## Vitis vinifera VIT_13s0106g00790 (Diphosphomevalonate decarboxylase)

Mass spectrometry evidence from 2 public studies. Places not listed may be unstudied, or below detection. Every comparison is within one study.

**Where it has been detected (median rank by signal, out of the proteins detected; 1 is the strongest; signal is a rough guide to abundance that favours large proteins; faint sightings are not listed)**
berry skin (Vitis vinifera with Vitis labrusca); rank 270 of 820 (1 study)
berry skin (Vitis vinifera with Vitis berlandieri with Vitis riparia); rank 320 of 1000 (1 study)
berry skin; rank 320 of 1000 (1 study)
leaf petiole (Vitis vinifera with Grapevine red blotch virus); rank 2500 of 4000 (1 study)
leaf petiole; rank 2700 of 3900 (1 study)